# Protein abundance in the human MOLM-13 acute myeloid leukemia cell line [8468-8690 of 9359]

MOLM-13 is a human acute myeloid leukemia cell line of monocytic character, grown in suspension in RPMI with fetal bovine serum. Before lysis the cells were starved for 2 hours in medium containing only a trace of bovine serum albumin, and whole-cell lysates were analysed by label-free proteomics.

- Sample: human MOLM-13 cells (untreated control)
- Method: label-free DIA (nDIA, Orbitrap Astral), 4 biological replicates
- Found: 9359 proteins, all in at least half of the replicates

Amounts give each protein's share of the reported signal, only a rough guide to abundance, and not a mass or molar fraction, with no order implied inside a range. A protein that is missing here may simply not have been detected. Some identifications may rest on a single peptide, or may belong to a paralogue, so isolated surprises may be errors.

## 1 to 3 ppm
Alanine- and arginine-rich domain-containing protein (AARD) [Q4LEZ3]; Alpha/beta hydrolase domain-containing protein 17C (ABHD17C) [Q6PCB6]; Acyl-coenzyme A synthetase ACSM3, mitochondrial (ACSM3) [Q53FZ2]; Adiponectin receptor protein 1 (ADIPOR1) [Q96A54]; Kynurenine formamidase (AFMID) [Q63HM1]; Protein argonaute-4 (AGO4) [Q9HCK5]; Akirin-1 (AKIRIN1) [Q9H9L7]; Microtubule organization protein AKNA (AKNA) [Q7Z591]; Ankyrin repeat domain-containing protein 33B (ANKRD33B) [A6NCL7]; Acyloxyacyl hydrolase (AOAH) [P28039]; AP-1 complex-associated regulatory protein (AP1AR) [Q63HQ0]; Rho GTPase-activating protein 21 (ARHGAP21) [Q5T5U3]; Ankyrin repeat and SOCS box protein 8 (ASB8) [Q9H765]; Protein Atg16l2 (ATG16L2) [Q8NAA4]; Polyamine-transporting ATPase 13A2 (ATP13A2) [Q9NQ11]; Ataxin-7 (ATXN7) [O15265]; Ataxin-7-like protein 2 (ATXN7L2) [Q5T6C5]; Ataxin-7-like protein 3 (ATXN7L3) [Q14CW9]; 5-azacytidine-induced protein 2 (AZI2) [Q9H6S1]; Beta-1,4-galactosyltransferase 4 (B4GALT4) [O60513]; BBSome complex member BBS4 (BBS4) [Q96RK4]; Class E basic helix-loop-helix protein 40 (BHLHE40) [O14503]; UPF0547 protein C16orf87 (C16orf87) [Q6PH81]; UPF0561 protein C2orf68 (C2orf68) [Q2NKX9]; Cyclin-A1 (CCNA1) [P78396]; Sialomucin core protein 24 (CD164) [Q04900]; Cyclin-dependent kinase 18 (CDK18) [Q07002]; Cyclin-dependent kinase-like 5 (CDKL5) [O76039]; Centrosomal protein of 162 kDa (CEP162) [Q5TB80]; Collagen alpha-2(I) chain (COL1A2) [P08123].
Cyclic AMP-responsive element-binding protein 3-like protein 1 (CREB3L1) [Q96BA8]; Granulocyte colony-stimulating factor receptor (CSF3R) [Q99062]; C-X-C chemokine receptor type 2 (CXCR2) [P25025]; C-X-C chemokine receptor type 4 (CXCR4) [P61073]; DNA damage-inducible transcript 4 protein (DDIT4) [Q9NX09]; Integral membrane protein DGCR2/IDD (DGCR2) [P98153]; Transcription factor E2F8 (E2F8) [A0AVK6]; Ephrin-A5 (EFNA5) [P52803]; Nucleoside diphosphate phosphatase ENTPD5 (ENTPD5) [O75356]; Transcriptional regulator ERG (ERG) [P11308]; Protein EVI2A (EVI2A) [P22794]; Protein FAM118A (FAM118A) [Q9NWS6]; Protein FAM204A (FAM204A) [Q9H8W3]; Extracellular serine/threonine protein kinase FAM20C (FAM20C) [Q8IXL6]; Protein FAM234B (FAM234B) [A2RU67]; Protein FAM53C (FAM53C) [Q9NYF3]; F-box only protein 17 (FBXO17) [Q96EF6]; Bis(5'-adenosyl)-triphosphatase (FHIT) [P49789]; Folliculin-interacting protein 1 (FNIP1) [Q8TF40]; Forkhead box protein N3 (FOXN3) [O00409]; Fucose mutarotase (FUOM) [A2VDF0]; GRB2-associated-binding protein 3 (GAB3) [Q8WWW8]; Globoside alpha-1,3-N-acetylgalactosaminyltransferase 1 (GBGT1) [Q8N5D6]; Glycoprotein integral membrane protein 1 (GINM1) [Q9NU53]; Protein Aster-B (GRAMD1B) [Q3KR37]; Glutathione S-transferase Mu 4 (GSTM4) [Q03013]; Histone H2B type 2-F (H2BC18/H2BC9) [Q5QNW6]; Histidine ammonia-lyase (HAL) [P42357]; Homocysteine-responsive endoplasmic reticulum-resident ubiquitin-like domain member 2 protein (HERPUD2) [Q9BSE4]; Zinc finger protein 40 (HIVEP1) [P15822].
HLA class II histocompatibility antigen, DRB1 beta chain (HLA-DRB1) [P01911]; Homologous recombination OB-fold protein (HROB) [Q8N3J3]; Heat shock factor protein 2 (HSF2) [Q03933]; Putative hydroxypyruvate isomerase (HYI) [Q5T013]; Interferon alpha/beta receptor 2 (IFNAR2) [P48551]; Cytokine receptor common subunit gamma (IL2RG) [P31785]; Inositol polyphosphate multikinase (IPMK) [Q8NFU5]; Integrin alpha-D (ITGAD) [Q13349]; Jun dimerization protein 2 (JDP2) [Q8WYK2]; Josephin-2 (JOSD2) [Q8TAC2]; Jerky protein homolog-like (JRKL) [Q9Y4A0]; Uncharacterized protein KIAA1958 (KIAA1958) [Q8N8K9]; KICSTOR subunit 2 (KICS2) [Q96MD2]; Kinesin-like protein KIF3A (KIF3A) [Q9Y496]; Centrosomal protein kizuna (KIZ) [Q2M2Z5]; Kelch-like protein 18 (KLHL18) [O94889]; Kelch-like protein 21 (KLHL21) [Q9UJP4]; Kelch-like protein 8 (KLHL8) [Q9P2G9]; Histone-lysine N-methyltransferase KMT5B (KMT5B) [Q4FZB7]; Laminin subunit gamma-3 (LAMC3) [Q9Y6N6]; Tumor necrosis factor receptor superfamily member 3 (LTBR) [P36941]; T-lymphocyte surface antigen Ly-9 (LY9) [Q9HBG7]; Transcription factor MafK (MAFK) [O60675]; E3 ubiquitin-protein ligase MARCHF7 (MARCHF7) [Q9H992]; MAP/microtubule affinity-regulating kinase 4 (MARK4) [Q96L34]; Membrane-bound glycerophospholipid O-acyltransferase 1 (MBOAT1) [Q6ZNC8]; Methylmalonyl-CoA epimerase, mitochondrial (MCEE) [Q96PE7]; Mucolipin-2 (MCOLN2) [Q8IZK6]; MyoD family inhibitor domain-containing protein (MDFIC) [Q9P1T7]; Protein Mdm4 (MDM4) [O15151].
Major facilitator superfamily domain-containing protein 9 (MFSD9) [Q8NBP5]; Ubiquitin carboxyl-terminal hydrolase MINDY-2 (MINDY2) [Q8NBR6]; E3 ubiquitin-protein ligase makorin-1 (MKRN1) [Q9UHC7]; Protein AF-10 (MLLT10) [P55197]; MOB kinase activator 3C (MOB3C) [Q70IA8]; M-phase phosphoprotein 9 (MPHOSPH9) [Q99550]; Major histocompatibility complex class I-related protein 1 (MR1) [Q95460]; MRN complex-interacting protein (MRNIP) [Q6NTE8]; Metal regulatory transcription factor 1 (MTF1) [Q14872]; Beta-soluble NSF attachment protein (NAPB) [Q9H115]; Nuclear distribution protein nudE-like 1 (NDEL1) [Q9GZM8]; NEDD4 family-interacting protein 2 (NDFIP2) [Q9NV92]; NADH dehydrogenase [ubiquinone] 1 alpha subcomplex subunit 4-like 2 (NDUFA4L2) [Q9NRX3]; Endoplasmic reticulum membrane sensor NFE2L1 (NFE2L1) [Q14494]; Magnesium transporter NIPA2 (NIPA2) [Q8N8Q9]; NLR family CARD domain-containing protein 3 (NLRC3) [Q7RTR2]; P2X purinoceptor 1 (P2RX1) [P51575]; PABIR family member 2 (PABIR2) [Q7Z309]; Partitioning defective 6 homolog beta (PARD6B) [Q9BYG5]; 3',5'-cyclic-AMP phosphodiesterase 4A (PDE4A) [P27815]; 3',5'-cyclic-AMP phosphodiesterase 4D (PDE4D) [Q08499]; Serine/threonine-protein kinase PDIK1L (PDIK1L) [Q8N165]; [Pyruvate dehydrogenase [acetyl-transferring]]-phosphatase 2, mitochondrial (PDP2) [Q9P2J9]; Phosphatidylethanolamine N-methyltransferase (PEMT) [Q9UBM1]; Period circadian protein homolog 2 (PER2) [O15055]; Peroxisome biogenesis factor 2 (PEX2) [P28328]; GPI alpha-1,4-mannosyltransferase I, catalytic subunit (PIGM) [Q9H3S5]; GPI alpha-1,6-mannosyltransferase 2 (PIGV) [Q9NUD9]; Peroxisomal sarcosine oxidase (PIPOX) [Q9P0Z9]; 1-phosphatidylinositol 4,5-bisphosphate phosphodiesterase delta-1 (PLCD1) [P51178].
Pleckstrin homology domain-containing family J member 1 (PLEKHJ1) [Q9NW61]; Serine/threonine-protein kinase PLK4 (PLK4) [O00444]; Tyrosine-protein phosphatase non-receptor type 13 (PTPN13) [Q12923]; Protein preY, mitochondrial (PYURF) [Q96I23]; DNA repair and recombination protein RAD54-like (RAD54L) [Q92698]; Ras GTPase-activating protein 4B (RASA4B) [C9J798]; REST corepressor 2 (RCOR2) [Q8IZ40]; Regucalcin (RGN) [Q15493]; Rhomboid domain-containing protein 3 (RHBDD3) [Q9Y3P4]; RING finger protein 24 (RNF24) [Q9Y225]; Aminopeptidase RNPEPL1 (RNPEPL1) [Q9HAU8]; X-linked retinitis pigmentosa GTPase regulator (RPGR) [Q92834]; Retrotransposon Gag-like protein 8B (RTL8B) [Q17RB0]; Reticulon-4 receptor-like 2 (RTN4RL2) [Q86UN3]; Run domain Beclin-1-interacting and cysteine-rich domain-containing protein (RUBCN) [Q92622]; AP-4 complex accessory subunit RUSC1 (RUSC1) [Q9BVN2]; RWD domain-containing protein 3 (RWDD3) [Q9Y3V2]; Ribitol-5-phosphate xylosyltransferase 1 (RXYLT1) [Q9Y2B1]; Sphingosine 1-phosphate receptor 3 (S1PR3) [Q99500]; Sal-like protein 1 (SALL1) [Q9NSC2]; Histone-lysine N-methyltransferase SETD5 (SETD5) [Q9C0A6]; Histone-lysine N-methyltransferase SETDB2 (SETDB2) [Q96T68]; Scm-like with four MBT domains protein 1 (SFMBT1) [Q9UHJ3]; Swi5-dependent recombination DNA repair protein 1 homolog (SFR1) [Q86XK3]; SH2B adapter protein 3 (SH2B3) [Q9UQQ2]; E3 ubiquitin-protein ligase SIAH1 (SIAH1) [Q8IUQ4]; Solute carrier family 22 member 4 (SLC22A4) [Q9H015]; Mitochondrial S-adenosylmethionine carrier protein (SLC25A26) [Q70HW3]; Equilibrative nucleoside transporter 3 (SLC29A3) [Q9BZD2]; UDP-sugar transporter protein SLC35A5 (SLC35A5) [Q9BS91].
Proton-coupled amino acid transporter 1 (SLC36A1) [Q7Z2H8]; Cystine/glutamate transporter (SLC7A11) [Q9UPY5]; SLIT and NTRK-like protein 4 (SLITRK4) [Q8IW52]; Small integral membrane protein 7 (SMIM7) [Q9BQ49]; Zinc finger protein SNAI1 (SNAI1) [O95863]; Sorting nexin-19 (SNX19) [Q92543]; Spermatogenesis-associated protein 2-like protein (SPATA2L) [Q8IUW3]; Spindlin interactor and repressor of chromatin-binding protein (SPINDOC) [Q9BUA3]; SREBP regulating gene protein (SPRING1) [Q9H741]; Protein sprouty homolog 2 (SPRY2) [O43597]; Polyprenal reductase (SRD5A3) [Q9H8P0]; Sterol regulatory element-binding protein 1 (SREBF1) [P36956]; Serine/arginine-rich splicing factor 8 (SRSF8) [Q9BRL6]; Alpha-N-acetyl-neuraminyl-2,3-beta-galactosyl-1,3-N-acetyl-galactosaminide alpha-2,6-sialyltransferase (ST6GALNAC4) [Q9H4F1]; TBC1 domain family member 14 (TBC1D14) [Q9P2M4]; TRPM8 channel-associated factor 2 (TCAF2) [A6NFQ2]; T-cell activation inhibitor, mitochondrial (TCAIM) [Q8N3R3]; Dual specificity testis-specific protein kinase 2 (TESK2) [Q96S53]; TIR domain-containing adapter molecule 1 (TICAM1) [Q8IUC6]; Tigger transposable element-derived protein 2 (TIGD2) [Q4W5G0]; TERF1-interacting nuclear factor 2 (TINF2) [Q9BSI4]; Transmembrane and coiled-coil domain-containing protein 6 (TMCO6) [Q96DC7]; Transmembrane protein 208 (TMEM208) [Q9BTX3]; Transmembrane protein 237 (TMEM237) [Q96Q45]; Transmembrane protein 267 (TMEM267) [Q0VDI3]; Transmembrane protein 53 (TMEM53) [Q6P2H8]; Tropomodulin-1 (TMOD1) [P28289]; Tumor necrosis factor ligand superfamily member 13B (TNFSF13B) [Q9Y275]; Poly [ADP-ribose] polymerase tankyrase-1 (TNKS) [O95271]; TNF receptor-associated factor 3 (TRAF3) [Q13114].
Trafficking kinesin-binding protein 1 (TRAK1) [Q9UPV9]; Probable tRNA (uracil-O(2)-)-methyltransferase (TRMT44) [Q8IYL2]; Tetratricopeptide repeat protein 12 (TTC12) [Q9H892]; Tubulin polyglutamylase TTLL5 (TTLL5) [Q6EMB2]; Ubiquitin-associated and SH3 domain-containing protein A (UBASH3A) [P57075]; RING finger protein 37 (UBOX5) [O94941]; Serine/threonine-protein kinase Kist (UHMK1) [Q8TAS1]; Vesicle-associated membrane protein 4 (VAMP4) [O75379]; Protein N-lysine methyltransferase METTL21D (VCPKMT) [Q9H867]; von Willebrand factor A domain-containing protein 3A (VWA3A) [A6NCI4]; WD repeat-containing protein 53 (WDR53) [Q7Z5U6]; WASP homolog-associated protein with actin, membranes and microtubules (WHAMM) [Q8TF30]; WD repeat domain phosphoinositide-interacting protein 1 (WIPI1) [Q5MNZ9]; WD repeat and SOCS box-containing protein 2 (WSB2) [Q9NYS7]; Xylosyltransferase 1 (XYLT1) [Q86Y38]; Zinc finger and BTB domain-containing protein 14 (ZBTB14) [O43829]; Zinc finger and BTB domain-containing protein 17 (ZBTB17) [Q13105]; Zinc finger and BTB domain-containing protein 24 (ZBTB24) [O43167]; Zinc finger and BTB domain-containing protein 3 (ZBTB3) [Q9H5J0]; Zinc finger and BTB domain-containing protein 48 (ZBTB48) [P10074]; Zinc finger CCCH domain-containing protein 10 (ZC3H10) [Q96K80]; Zinc finger CCHC domain-containing protein 2 (ZCCHC2) [Q9C0B9]; Zinc finger protein 62 homolog (ZFP62) [Q8NB50]; Zinc fingers and homeoboxes protein 1, isoform 2 (ZHX1-C8orf76) [Q96EF9]; Zinc finger MYND domain-containing protein 19 (ZMYND19) [Q96E35]; Zinc finger protein 12 (ZNF12) [P17014]; Zinc finger protein 136 (ZNF136) [P52737]; Zinc finger protein 16 (ZNF16) [P17020]; Zinc finger protein 264 (ZNF264) [O43296]; Zinc finger protein 3 (ZNF3) [P17036].
Zinc finger protein 335 (ZNF335) [Q9H4Z2]; Zinc finger protein 518A (ZNF518A) [Q6AHZ1]; Zinc finger protein 581 (ZNF581) [Q9P0T4]; Zinc finger protein 584 (ZNF584) [Q8IVC4]; Zinc finger protein 627 (ZNF627) [Q7L945]; Zinc finger protein 655 (ZNF655) [Q8N720]; Zinc finger protein 670 (ZNF670) [Q9BS34]; Zinc finger protein 689 (ZNF689) [Q96CS4]; Zinc finger protein 691 (ZNF691) [Q5VV52]; Zinc finger protein 780A (ZNF780A) [O75290]; Zinc finger protein 814 (ZNF814) [B7Z6K7]; Zinc-regulated GTPase metalloprotein activator 1B (ZNG1B) [Q8IUF1]; Uncharacterized protein ZSWIM9 (ZSWIM9) [Q86XI8].